== Homo sapiens NAT9 Alpha/beta-tubulin-N-acetyltransferase 9 ==

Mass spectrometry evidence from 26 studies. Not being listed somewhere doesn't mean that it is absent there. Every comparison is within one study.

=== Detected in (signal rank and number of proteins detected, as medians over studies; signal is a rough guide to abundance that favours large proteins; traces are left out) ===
- heart left ventricle: no. 2000 of 5500 (1 study)
- A549 cells: no. 4100 of 8000 (2 studies, 3300 to 4900)
- iPSC-derived cardiomyocytes: no. 6000 of 11000 (1 study)
- U2OS cells: no. 5700 of 8700 (1 study)
- PC-3 cells: no. 6000 of 9000 (1 study)
- Huh7 cells: no. 6600 of 11000 (1 study)
- 1321N1 cells: no. 7100 of 11000 (1 study)
- HCT116 cells: no. 7300 of 11000 (1 study)

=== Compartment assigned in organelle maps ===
- cytosol: HEK293 cells, SGBS adipocytes, SGBS preadipocytes
- cytosol, including cytoskeleton: HCC827 cells

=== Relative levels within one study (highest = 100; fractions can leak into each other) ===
- HCC1419 cells 100, HCC38 cells 99, CAL-51 cells 73, T47D cells 73, down to MCF7 cells 54
- A3 cells 100, ALL-PO cells 90, Jurkat cells 82, COG-LL-355h cells 79, down to COG-LL-319h cells 38

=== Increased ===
- EBV infection (2 days) vs uninfected [primary B cells isolated from human peripheral blood and cultured]: 2.9× (n=3)
- auxin-induced UPF1 depletion (6 h) vs DMSO [human HCT116 cells with auxin-inducible degron-tagged UPF1]: 1.8× (n=4)
- auxin-induced UPF1 depletion (12 h) vs DMSO [human HCT116 cells with auxin-inducible degron-tagged UPF1]: 2.6× (n=3)
- auxin-induced UPF1 depletion (15 h) vs DMSO [human HCT116 cells with auxin-inducible degron-tagged UPF1]: 4.3× (n=5)
- auxin-induced UPF1 depletion (18 h) vs DMSO [human HCT116 cells with auxin-inducible degron-tagged UPF1]: 2.7× (n=5)
- auxin-induced UPF1 depletion (24 h) vs DMSO [human HCT116 cells with auxin-inducible degron-tagged UPF1]: 2.9× (n=4)
- serum starvation (0.01% FBS, 1 day) vs complete medium [proliferative early-passage human IMR90 lung fibroblasts]: 1.7× (n=3)
- imatinib-resistant ImR vs parental K562, both drug-free [human K562 chronic myeloid leukemia cells and their imatinib-resistant derivative ImR]: 2.1× (n=4)
- palbociclib (7 days) vs DMSO, in serum-containing medium [human MDA-MB-231 breast cancer cells]: 1.3× (n=2)
- palbociclib (7 days) vs DMSO, serum-free medium for the last 24 h [human MDA-MB-231 breast cancer cells]: 1.3× (n=3)
- 10 µM TBBPS vs DMSO (4 days) [in vitro differentiated human SGBS adipocytes]: 2× (n=4)
- 10 µM TCBPA vs DMSO (8 days) [in vitro differentiated human SGBS adipocytes]: 1.9× (n=4)
- 10 µM TCBPS vs DMSO (8 days) [in vitro differentiated human SGBS adipocytes]: 1.9× (n=4)

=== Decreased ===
- vemurafenib (24 h) vs untreated [human A375 melanoma cells]: quantified only in untreated (n=3)
- embryoid body differentiation vs undifferentiated stem cells [embryoid bodies differentiated from human HS980 embryonic stem cells vs human HS980 embryonic stem cells]: 1.5× (n=3)
- PRMT6 knockout vs none, both in JMJD5 knockout cells [human HepG2 cells]: 1.5× (n=3)
- Ngn2-induced neurons (18 days) vs hiPSCs [human hiPSC-derived Ngn2-induced neurons vs human hiPSCs]: 4.8× (n=2)
- IFN-γ (48 h) vs no IFN-γ, both with PTP4A1 siRNA [human NCI-H1944 lung adenocarcinoma cells]: 1.3× (n=3)
- FT671 vs DMSO, undifferentiated [human SH-SY5Y neuroblastoma cells]: 36× (n=3)
- tRNALeu(TAA) transfection vs no tRNA, both with 100 nM camptothecin [human TOV-112D ovarian cancer cells treated with transfection reagent]: 2× (n=3)

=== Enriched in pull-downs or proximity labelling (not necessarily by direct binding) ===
- N3pSof probe (100 µM) vs DMSO [probe-labelled protein enrichments from human HEK293T cells]: quantified only in N3pSof 100 µM (n=4)
- N3pSof probe (200 µM) vs DMSO [probe-labelled protein enrichments from human HEK293T cells]: quantified only in N3pSof 200 µM (n=4)